**PVALB (Parvalbumin) in Sus scrofa**

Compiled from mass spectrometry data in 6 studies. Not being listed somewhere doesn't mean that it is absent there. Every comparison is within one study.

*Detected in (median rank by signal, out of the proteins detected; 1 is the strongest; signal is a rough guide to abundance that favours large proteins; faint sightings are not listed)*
fermented sausage (Sus scrofa with Lactococcus lactis) [no. 61 of 1900 (1 study)]
skeletal muscle [no. 59 of 780 (1 study)]
skeletal muscle [no. 180 of 1900 (2 studies, 92 to 260)]
cerebral cortex [no. 520 of 4600 (1 study)]
caudate nucleus [no. 1800 of 5100 (1 study)]

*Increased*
6 months vs 0 months old, large-body Lijiang pigs [longissimus dorsi muscle of large-body Lijiang pigs]: quantified only in large 6 mo (n=3)
6 months vs 0 months old, small-body Lijiang pigs [longissimus dorsi muscle of small-body Lijiang pigs]: 5.4-fold (n=3)

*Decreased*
Duchenne muscular dystrophy model (DMD exon 52 deletion) vs wild type [skeletal muscle (tibialis cranialis) of 3.5-month-old pigs]: 17-fold (n=3)